csl4 Exosome complex component csl4, Schizosaccharomyces pombe

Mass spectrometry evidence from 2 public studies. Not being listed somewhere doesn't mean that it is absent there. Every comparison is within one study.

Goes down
- thiamine (6 h, slp1 repression) vs 0 h — fission yeast p41-nmt1:slp1 cells grown in EMM — 1.7-fold (n=4)
- phosphate-free medium for 8 h vs before starvation — Schizosaccharomyces pombe whole-cell lysates — 1.4-fold
- phosphate-free medium for 12 h vs before starvation — Schizosaccharomyces pombe whole-cell lysates — 1.4-fold
- phosphate-free medium for 24 h vs before starvation — Schizosaccharomyces pombe whole-cell lysates — 1.4-fold